# Peptidyl-prolyl cis-trans isomerase (A0A0D3E317), Brassica oleracea

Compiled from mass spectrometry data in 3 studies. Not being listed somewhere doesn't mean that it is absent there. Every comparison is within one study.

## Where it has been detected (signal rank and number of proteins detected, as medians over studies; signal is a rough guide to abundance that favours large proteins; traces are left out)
- fermented cabbage (microbial community with Brassica oleracea) — rank 61 of 1000 (1 study)
- leaf — rank 330 of 5200 (1 study)

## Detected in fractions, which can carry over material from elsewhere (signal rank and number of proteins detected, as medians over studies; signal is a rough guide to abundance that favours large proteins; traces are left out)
- apoplast, extracellular vesicles — rank 260 of 890 (1 study)